**CAND1 (Cullin associated and neddylation dissociated 1) in Oryctolagus cuniculus [G1SN14]**

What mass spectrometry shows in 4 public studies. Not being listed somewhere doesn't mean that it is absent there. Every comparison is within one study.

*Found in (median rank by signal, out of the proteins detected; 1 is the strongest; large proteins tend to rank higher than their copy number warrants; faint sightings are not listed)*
- seminal plasma | no. 53 of 460 (1 study)
- heart left ventricle | no. 600 of 4300 (1 study)
- liver (Oryctolagus cuniculus with Rabbit haemorrhagic disease virus) | no. 450 of 1200 (1 study)
- liver | no. 620 of 1100 (1 study)

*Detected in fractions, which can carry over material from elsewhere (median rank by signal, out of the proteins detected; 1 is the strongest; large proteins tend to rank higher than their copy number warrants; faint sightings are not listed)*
- brain, extracellular vesicles | no. 48 of 1600 (1 study)